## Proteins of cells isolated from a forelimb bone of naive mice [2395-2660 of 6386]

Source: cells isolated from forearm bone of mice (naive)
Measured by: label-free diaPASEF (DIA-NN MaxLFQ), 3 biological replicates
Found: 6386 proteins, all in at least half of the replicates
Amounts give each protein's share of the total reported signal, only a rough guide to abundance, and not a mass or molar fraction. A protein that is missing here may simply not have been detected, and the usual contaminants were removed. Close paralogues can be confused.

AT-rich interactive domain-containing protein 3A (Arid3a): 55 ppm; Transformer-2 protein homolog alpha (Tra2a): 55 ppm; Phosphatidylinositol 5-phosphate 4-kinase type-2 gamma (Pip4k2c): 55 ppm; Macrophage mannose receptor 1 (Mrc1): 55 ppm; PR domain-containing 2, with ZNF domain (Prdm2): 54 ppm; DNA polymerase delta catalytic subunit (Pold1): 54 ppm; Protein arginine N-methyltransferase 1 (Prmt1): 54 ppm; Origin recognition complex subunit 5 (Orc5): 54 ppm; 3-hydroxyisobutyrate dehydrogenase, mitochondrial (Hibadh): 54 ppm; Nuclear transcription factor Y subunit gamma (Nfyc): 54 ppm; LIM and senescent cell antigen-like-containing domain protein 1 (Lims1): 54 ppm; Protein arginine N-methyltransferase 5 (Prmt5): 54 ppm; Charged multivesicular body protein 2a (Chmp2a): 54 ppm; Mammalian ependymin-related protein 1 (Epdr1): 54 ppm; Tubulin-folding cofactor B (Tbcb): 54 ppm; EH domain-containing protein 2 (Ehd2): 54 ppm; Neurobeachin-like protein 2 (Nbeal2): 54 ppm; Glia-derived nexin (Serpine2): 54 ppm; Sister chromatid cohesion protein PDS5 homolog B (Pds5b): 54 ppm; Transcription initiation factor IIB (Gtf2b): 54 ppm; Nucleoporin 205 (Nup205): 54 ppm; Contactin-6 (Cntn6): 54 ppm; Actin-related protein 5 (Actr5): 54 ppm; Prothrombin (F2): 54 ppm; Small G protein signaling modulator 1 (Sgsm1): 54 ppm, detected in 2 of 3; ATP-dependent (S)-NAD(P)H-hydrate dehydratase (Naxd): 53 ppm; Coagulation factor V (F5): 53 ppm; Tyrosine-protein kinase Lyn (Lyn): 53 ppm.
Cysteine and histidine-rich domain-containing protein 1 (Chordc1): 53 ppm; Clustered mitochondria protein homolog (Cluh): 53 ppm; Glycylpeptide N-tetradecanoyltransferase 1 (Nmt1): 53 ppm; Iron-sulfur cluster assembly 2 homolog, mitochondrial (Isca2): 53 ppm; Maltase-glucoamylase (Mgam): 53 ppm; Zinc finger protein 512 (Znf512): 53 ppm; Ribonucleoside-diphosphate reductase subunit M2 (Rrm2): 53 ppm; G-patch domain and KOW motifs-containing protein (Gpkow): 53 ppm; Protein phosphatase 1 regulatory subunit 3F (Ppp1r3f): 53 ppm; Rab11 family-interacting protein 1 (Rab11fip1): 53 ppm; Arf-GAP domain and FG repeat-containing protein 2 (Agfg2): 53 ppm; Nuclear pore complex protein Nup107 (Nup107): 53 ppm; Rho-associated protein kinase 1 (Rock1): 53 ppm; C->U-editing enzyme APOBEC-2 (Apobec2): 53 ppm; U8 snoRNA-decapping enzyme (Nudt16): 53 ppm; Protein kinase C beta type (Prkcb): 53 ppm; Coiled-coil domain-containing protein 82 (Ccdc82): 53 ppm, detected in 2 of 3; Mitochondrial-processing peptidase subunit alpha (Pmpca): 53 ppm; Mitochondrial carrier homolog 2 (Mtch2): 53 ppm; Ras-related protein Rab-8A (Rab8a): 53 ppm; Vesicle transport through interaction with t-SNAREs homolog 1B (Vti1b): 53 ppm; Supervillin (Svil): 53 ppm; Serine hydroxymethyltransferase, cytosolic (Shmt1): 53 ppm; Pyruvate carboxylase, mitochondrial (Pc): 53 ppm; Meiosis regulator and mRNA stability factor 1 (Marf1): 53 ppm; Ectonucleoside triphosphate diphosphohydrolase 1 (Entpd1): 53 ppm; Sideroflexin-3 (Sfxn3): 53 ppm; Kell blood group glycoprotein homolog (Kel): 53 ppm.
Midasin (Mdn1): 53 ppm; Guanine nucleotide-binding protein G(I)/G(S)/G(O) subunit gamma-10 (Gng10): 53 ppm; Small ribosomal subunit protein eS24 (Rps24): 53 ppm; Myosin-10 (Myh10): 53 ppm; Cleavage stimulation factor subunit 1 (Cstf1): 52 ppm; A-kinase anchor protein 13 (Akap13): 52 ppm; U4/U6.U5 tri-snRNP-associated protein 1 (Sart1): 52 ppm; N-acetylgalactosamine kinase (Galk2): 52 ppm; Arylamine N-acetyltransferase 2 (Nat2): 52 ppm; Multifunctional procollagen lysine hydroxylase and glycosyltransferase LH3 (Plod3): 52 ppm; Poly [ADP-ribose] polymerase tankyrase-1 (Tnks): 52 ppm; Centromere/kinetochore protein zw10 homolog (Zw10): 52 ppm; Serine/threonine-protein kinase PRP4 homolog (Prp4k): 52 ppm; Adenylate cyclase type 9 (Adcy9): 52 ppm; DnaJ homolog subfamily C member 7 (Dnajc7): 52 ppm; DnaJ heat shock protein family (Hsp40) member C13 (Dnajc13): 52 ppm; TBC1 domain family member 13 (Tbc1d13): 52 ppm; Collagen alpha-2(VI) chain (Col6a2): 52 ppm; Major vault protein (Mvp): 52 ppm; 2-iminobutanoate/2-iminopropanoate deaminase (Rida): 52 ppm; Cap-specific mRNA (nucleoside-2'-O-)-methyltransferase 1 (Cmtr1): 52 ppm; Sterile alpha motif domain-containing protein 9-like (Samd9l): 52 ppm; AT-rich interactive domain-containing protein 4A (Arid4a): 52 ppm; Transportin-1 (Tnpo1): 52 ppm; Utrophin (Utrn): 52 ppm; 4-alpha-glucanotransferase (Agl): 52 ppm; Glycogen [starch] synthase, muscle (Gys1): 52 ppm; Oxysterol-binding protein-related protein 8 (Osbpl8): 52 ppm.
Serine/threonine-protein phosphatase 5 (Ppp5c): 52 ppm; Mast cell carboxypeptidase A (Cpa3): 52 ppm; Calpain-2 catalytic subunit (Capn2): 52 ppm; D-beta-hydroxybutyrate dehydrogenase, mitochondrial (Bdh1): 52 ppm; Spermatogenesis-defective protein 39 homolog (Vipas39): 52 ppm; Endoplasmic reticulum junction formation protein lunapark (Lnpk): 52 ppm; Brefeldin A-inhibited guanine nucleotide-exchange protein 1 (Arfgef1): 52 ppm; RUN and FYVE domain-containing protein 1 (Rufy1): 52 ppm; Immunoglobulin kappa variable 10-96 (Igkv10-96): 52 ppm; Macrophage-expressed gene 1 protein (Mpeg1): 52 ppm; Unconventional myosin-Va (Myo5a): 52 ppm; Immunoglobulin heavy constant alpha (Igha): 52 ppm; Aspartyl/asparaginyl beta-hydroxylase (Asph): 52 ppm; Probable cytosolic iron-sulfur protein assembly protein CIAO1 (Ciao1): 52 ppm; Signal transducer and activator of transcription 3 (Stat3): 52 ppm; Large ribosomal subunit protein bL17m (Mrpl17): 51 ppm; Fatty acid-binding protein, heart (Fabp3): 51 ppm; Synapsin-1 (Syn1): 51 ppm; Arf-GAP with Rho-GAP domain, ANK repeat and PH domain-containing protein 1 (Arap1): 51 ppm; Ubiquitin-conjugating enzyme E2 B (Ube2b): 51 ppm; Cartilage oligomeric matrix protein (Comp): 51 ppm; Eukaryotic translation initiation factor 2-alpha kinase 1 (Eif2ak1): 51 ppm; Neurabin-2 (Ppp1r9b): 51 ppm; Peroxisomal N(1)-acetyl-spermine/spermidine oxidase (Paox): 51 ppm; Integrator complex subunit 3 (Ints3): 51 ppm; FYN-binding protein 1 (Fyb1): 51 ppm; ATP-dependent 6-phosphofructokinase, muscle type (Pfkm): 51 ppm; E3 ubiquitin-protein ligase RNF168 (Rnf168): 51 ppm.
Importin subunit alpha-4 (Kpna3): 51 ppm; Double-strand break repair protein MRE11 (Mre11): 51 ppm; cAMP-dependent protein kinase type II-beta regulatory subunit (Prkar2b): 51 ppm; Polymerase delta-interacting protein 3 (Poldip3): 51 ppm; Transcriptional repressor p66-beta (Gatad2b): 51 ppm; DNA topoisomerase 2-binding protein 1 (Topbp1): 51 ppm; Cyclin-dependent kinases regulatory subunit 2 (Cks2): 51 ppm; M-phase phosphoprotein 8 (Mphosph8): 51 ppm; Nuclear receptor-binding protein (Nrbp1): 51 ppm; Serine/threonine-protein phosphatase 2A 56 kDa regulatory subunit (Ppp2r5d): 51 ppm; DnaJ homolog subfamily C member 5 (Dnajc5): 51 ppm; VWFA and cache domain-containing protein 1 (Cachd1): 51 ppm; Nuclear cap-binding protein subunit 1 (Ncbp1): 51 ppm; Lysosomal phospholipase A and acyltransferase (Pla2g15): 51 ppm; Cerebral cavernous malformations protein 2 homolog (Ccm2): 51 ppm; VPS10 domain-containing receptor SorCS2 (Sorcs2): 50 ppm, detected in 2 of 3; ATPase family, AAA domain-containing 2B (Atad2b): 50 ppm; Ubiquitin carboxyl-terminal hydrolase isozyme L1 (Uchl1): 50 ppm; NHL repeat-containing protein 2 (Nhlrc2): 50 ppm; Stimulator of interferon genes protein (Sting1): 50 ppm; Toll-like receptor 13 (Tlr13): 50 ppm; Lipoamide acyltransferase component of branched-chain alpha-keto acid dehydrogenase complex, mitochondrial (Dbt): 50 ppm; Constitutive coactivator of PPAR-gamma-like protein 1 (FAM120A): 50 ppm; Protein PRRC1 (Prrc1): 50 ppm; FERM domain-containing protein 5 (Frmd5): 50 ppm; Catechol O-methyltransferase (Comt): 50 ppm; Hemopexin (Hpx): 50 ppm; U4/U6 small nuclear ribonucleoprotein Prp4 (Prpf4): 50 ppm.
mRNA turnover protein 4 homolog (Mrto4): 50 ppm; Partner of Y14 and mago (Pym1): 50 ppm; Gasdermin-E (Gsdme): 50 ppm; Prolargin (Prelp): 50 ppm; Glucocorticoid modulatory element-binding protein 1 (Gmeb1): 50 ppm; SWI/SNF-related matrix-associated actin-dependent regulator of chromatin subfamily D member 2 (Smarcd2): 50 ppm; Inorganic pyrophosphatase 2, mitochondrial (Ppa2): 50 ppm; Coatomer subunit gamma-1 (Copg1): 50 ppm; Putative adenosylhomocysteinase 3 (Ahcyl2/Ahcyl1): 50 ppm; Mannose-1-phosphate guanylyltransferase catalytic subunit beta (Gmppb): 50 ppm; Unconventional myosin-Ic (Myo1c): 50 ppm; Chondroadherin (Chad): 50 ppm; GEM-interacting protein (Gmip): 50 ppm; Procollagen galactosyltransferase 1 (Colgalt1): 50 ppm; MAGUK p55 subfamily member 3 (Mpp3): 50 ppm; Sec1 family domain-containing protein 1 (Scfd1): 50 ppm; Structural maintenance of chromosomes protein 1B (Smc1b): 50 ppm; Nuclear respiratory factor 1 (Nrf1): 49 ppm; Nck-associated protein 1-like (Nckap1l): 49 ppm; Coiled-coil domain-containing protein 6 (Ccdc6): 49 ppm; Kinesin-like protein KIF22 (Kif22): 49 ppm; Branched-chain-amino-acid aminotransferase, mitochondrial (Bcat2): 49 ppm; Beta-mannosidase (Manba): 49 ppm; Argininosuccinate lyase (Asl): 49 ppm; 7-methylguanosine phosphate-specific 5'-nucleotidase (Nt5c3b): 49 ppm; Ubiquitin-related modifier 1 (Urm1): 49 ppm; Rap guanine nucleotide exchange factor 2 (Rapgef2): 49 ppm; Interferon-induced 35 kDa protein homolog (Ifi35): 49 ppm.
WD repeat-containing protein 82 (Wdr82): 49 ppm; Ras-related protein Rab-8B (Rab8b): 49 ppm; ER membrane protein complex subunit 4 (Emc4): 49 ppm; Mitogen-activated protein kinase kinase kinase 15 (Map3k15/Map3k5): 49 ppm, detected in 2 of 3; Peptidyl-prolyl cis-trans isomerase FKBP5 (Fkbp5): 49 ppm; Poly(A) polymerase alpha (Papola): 49 ppm; SEC14-like protein 2 (Sec14l2): 49 ppm; Pleckstrin homology domain-containing family F member 2 (Plekhf2): 49 ppm; Transcriptional repressor p66 alpha (Gatad2a): 49 ppm; Density-regulated protein (Denr): 49 ppm; Protein kinase C epsilon type (Prkce): 49 ppm; Aldehyde dehydrogenase family 16 member A1 (Aldh16a1): 49 ppm; H/ACA ribonucleoprotein complex subunit 2 (Nhp2): 49 ppm; Signal peptide peptidase (Hm13): 49 ppm; Ras-related protein Rap-2b (Rap2b): 49 ppm; Kinesin-like protein KIF1B (Kif1b): 49 ppm; Exosome complex component 10 (Exosc10): 49 ppm; Ubiquitin thioesterase OTU1 (Yod1): 49 ppm; GRIP and coiled-coil domain-containing protein 1 (Gcc1): 49 ppm; SPARC (Sparc): 49 ppm; Ammonium transporter Rh type A (Rhag): 49 ppm; Nuclear pore complex protein Nup54 (Nup54): 49 ppm; Monocarboxylate transporter 2 (Slc16a7): 49 ppm; Syntaxin-12 (Stx12): 49 ppm; Integrator complex subunit 1 (Ints1): 49 ppm; Translation initiation factor eIF2B subunit alpha (Eif2b1): 49 ppm; E3 ubiquitin-protein ligase BRE1B (Rnf40): 49 ppm; F-box only protein 41 (Fbxo41): 49 ppm.
Serine/threonine-protein phosphatase 2A 56 kDa regulatory subunit gamma isoform (Ppp2r5c): 49 ppm; WASH complex subunit 1 (Washc1): 49 ppm; 1-phosphatidylinositol 4,5-bisphosphate phosphodiesterase beta-2 (Plcb2): 49 ppm; Ubiquitin-associated domain-containing protein 1 (Ubac1): 49 ppm; Fragile X messenger ribonucleoprotein 1 (Fmr1): 49 ppm; RNA-binding protein 10 (Rbm10): 49 ppm; ArhGAP9 (Arhgap9): 49 ppm; Protein Hook homolog 3 (Hook3): 49 ppm; Protein MIX23 (Mix23): 49 ppm; Sperm-associated antigen 7 (Spag7): 49 ppm; Histamine N-methyltransferase (Hnmt): 49 ppm; Beta-adducin (Add2): 48 ppm; Cyclic GMP-AMP phosphodiesterase SMPDL3A (Smpdl3a): 48 ppm; GDH/6PGL endoplasmic bifunctional protein (H6pd): 48 ppm; Caldesmon 1 (Cald1): 48 ppm; Serine/threonine-protein phosphatase 2A 55 kDa regulatory subunit B alpha isoform (Ppp2r2a): 48 ppm; Dolichyl-diphosphooligosaccharide--protein glycosyltransferase subunit MAGT1 (Magt1): 48 ppm; Trafficking kinesin-binding protein 1 (Trak1): 48 ppm; Inner centromere protein (Incenp): 48 ppm; Predicted gene, 21876 (Gm21876): 48 ppm; Gamma-interferon-inducible lysosomal thiol reductase (Ifi30): 48 ppm; eIF5-mimic protein 1 (Bzw2): 48 ppm; Probable rRNA-processing protein EBP2 (Ebna1bp2): 48 ppm; Aminoacyl tRNA synthase complex-interacting multifunctional protein 2 (Aimp2): 48 ppm; Zinc finger E-box-binding homeobox 1 (Zeb1): 48 ppm; F-box only protein 30 (Fbxo30): 48 ppm; ER membrane protein complex subunit 1 (Emc1): 48 ppm; C5a anaphylatoxin chemotactic receptor 1 (C5ar1): 48 ppm.
Coiled-coil domain-containing protein 25 (Ccdc25): 48 ppm; ATP-dependent RNA helicase DDX19A (Ddx19a): 48 ppm; GTP-binding protein Rheb (Rheb): 48 ppm; TAF15 RNA polymerase II, TATA box binding protein (TBP)-associated factor (Taf15): 48 ppm; NPC intracellular cholesterol transporter 1 (Npc1): 48 ppm; P2X purinoceptor 4 (P2rx4): 48 ppm; COP9 signalosome complex subunit 5 (Cops5): 48 ppm; SWI/SNF-related matrix-associated actin-dependent regulator of chromatin subfamily A member 4 (Smarca4): 48 ppm; FK506-binding protein 15 (Fkbp15): 48 ppm; ADP-ribosyl cyclase/cyclic ADP-ribose hydrolase 1 (Cd38): 48 ppm; Haloacid dehalogenase-like hydrolase domain-containing protein 2 (Hdhd2): 48 ppm; Phosphatidylinositol transfer protein beta isoform (Pitpnb): 48 ppm; Phosphomevalonate kinase (Pmvk): 48 ppm; RNA-binding protein 12 (Rbm12): 48 ppm; Myelin expression factor 2 (Myef2): 48 ppm; Insulin-like growth factor-binding protein 4 (Igfbp4): 48 ppm; Lysophosphatidylserine lipase ABHD12 (Abhd12): 48 ppm; Serine/threonine-protein kinase MARK2 (Mark2): 48 ppm; Heterogeneous nuclear ribonucleoprotein L-like (Hnrnpll): 48 ppm; Protein FRG1 (Frg1): 48 ppm; Elongin-A (Eloa): 48 ppm; Ras-related GTP-binding protein D (Rragd/Rragc): 47 ppm; Elongation factor G, mitochondrial (Gfm1): 47 ppm; Small ribosomal subunit protein bS6m (Mrps6): 47 ppm; Charged multivesicular body protein 1a (Chmp1a): 47 ppm; Guanine nucleotide-exchange factor SEC12 (Preb): 47 ppm; Tubulin-specific chaperone cofactor E-like protein (Tbcel): 47 ppm; Bromodomain adjacent to zinc finger domain protein 1A (Baz1a): 47 ppm.
BolA-like protein 1 (Bola1): 47 ppm; Stomatin-like protein 2, mitochondrial (Stoml2): 47 ppm; Leucine-rich repeat-containing protein 20 (Lrrc20): 47 ppm; Histone-lysine N-methyltransferase 2A (Kmt2a): 47 ppm; Pleckstrin homology domain-containing family O member 1 (Plekho1): 47 ppm; Serine/threonine-protein kinase D2 (Prkd2): 47 ppm; Lysophosphatidic acid phosphatase type 6 (Acp6): 47 ppm; Acylglycerol kinase, mitochondrial (Agk): 47 ppm; Small ribosomal subunit protein uS19 (Rps15): 47 ppm; Cyclin-dependent kinase 9 (Cdk9): 47 ppm; Zinc finger ZZ-type and EF-hand domain-containing protein 1 (Zzef1): 47 ppm; Myomesin 2 (Myom2): 47 ppm, detected in 2 of 3; Zinc finger protein ZPR1 (Zpr1): 47 ppm; Cyclin-D1-binding protein 1 (Ccndbp1): 47 ppm.